Queuosine salvage protein (C10H9orf64), Sus scrofa

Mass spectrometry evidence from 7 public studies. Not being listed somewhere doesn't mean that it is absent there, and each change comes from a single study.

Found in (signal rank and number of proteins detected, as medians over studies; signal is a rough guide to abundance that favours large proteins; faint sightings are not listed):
  endometrium [no. 1300 of 5100 (1 study)]
  liver [no. 1600 of 5600 (1 study)]
  lung [no. 1800 of 4600 (1 study)]
  kidney [no. 1800 of 3300 (1 study)]
  artery [no. 1400 of 2100 (1 study)]
  lung [no. 1600 of 2400 (1 study)]
  lung upper lobe [no. 1800 of 2900 (1 study)]
  lung lower lobe [no. 2000 of 3200 (1 study)]